## Water-soluble metabolites in 4-month-old human brain organoids lacking PTEN and TP53, compared with wild-type organoids

Human induced pluripotent stem cells were edited with CRISPR/Cas9 to knock out PTEN and TP53, two tumour suppressors often lost in glioblastoma, and grown, in parallel with unedited cells, into brain organoids for four months. PTEN opposes PI3K–AKT growth signalling, and p53 controls cell-cycle arrest and apoptosis after stress. Whole organoids were washed, frozen and extracted, and polar metabolites were measured by HILIC LC-MS in negative ion mode.

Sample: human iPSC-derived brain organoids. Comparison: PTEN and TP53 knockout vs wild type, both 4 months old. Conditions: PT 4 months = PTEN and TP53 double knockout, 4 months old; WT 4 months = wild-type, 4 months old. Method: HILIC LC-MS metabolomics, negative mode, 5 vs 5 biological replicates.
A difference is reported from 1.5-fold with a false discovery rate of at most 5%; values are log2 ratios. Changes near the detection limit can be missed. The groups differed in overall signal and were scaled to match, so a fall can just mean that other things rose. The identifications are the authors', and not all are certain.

Of 48 compounds compared, 5 were higher and 6 lower in “PT 4 months” than in “WT 4 months”.

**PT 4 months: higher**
• Sedoheptulose 7-phosphate: +2.1, 5/5 agree, q=3e-05
• Xanthine: +1.9, 5/5 agree, q=0.001
• Glycerol 3-phosphate: +1.4, 5/5 agree, q=0.003
• Lactic acid: +1.3, 5/5 agree, q=0.04
• Gluconic acid: +1.0, 5/5 agree, q=0.01

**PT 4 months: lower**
• 2-Oxoglutaric acid: -2.1, 5/5 agree, q=0.001
• Phosphoenolpyruvic acid: -1.5, 5/5 agree, q=3e-05
• myo-Inositol: -1.3, 5/5 agree, q=0.003
• Uridine: -0.9, 5/5 agree, q=0.04
• cis-Aconitic acid: -0.9, 5/5 agree, q=0.01
• Glutamic acid: -0.8, 5/5 agree, q=0.01

The knockout organoids show a glycolytic and pentose-phosphate shift: sedoheptulose 7-phosphate, glycerol 3-phosphate and lactic acid are higher. 2-Oxoglutaric acid, cis-aconitic acid and glutamic acid are lower, which points to reduced TCA-cycle and glutamate-linked intermediates. The edited line was grown from selected single-cell clones, and organoids contain mixed cell types, so part of the difference may reflect clone or cell-composition effects.